TKFC (Triokinase and FMN cyclase), Canis lupus

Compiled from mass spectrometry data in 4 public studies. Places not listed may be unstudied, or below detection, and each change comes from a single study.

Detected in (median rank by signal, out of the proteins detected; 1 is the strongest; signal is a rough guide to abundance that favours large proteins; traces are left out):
- mammary tumor — no. 780 of 2000 (1 study)
- MDCK cells (Canis lupus familiaris with Influenza A virus) — no. 730 of 1300 (1 study)
- SI-6 cells (Canis lupus familiaris with Influenza A virus) — no. 750 of 1300 (1 study)
- endothelial colony-forming cells — no. 2600 of 7200 (1 study)

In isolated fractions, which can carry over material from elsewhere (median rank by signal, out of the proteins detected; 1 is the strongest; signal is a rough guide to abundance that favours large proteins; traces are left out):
- jejunum, mucus — no. 150 of 3500 (1 study)
- duodenum, mucus — no. 180 of 3300 (1 study)
- ileum, mucus — no. 200 of 3100 (1 study)
- distal colon, mucus — no. 400 of 3600 (1 study)
- proximal colon, mucus — no. 400 of 3200 (1 study)
- cecum, mucus — no. 770 of 2700 (1 study)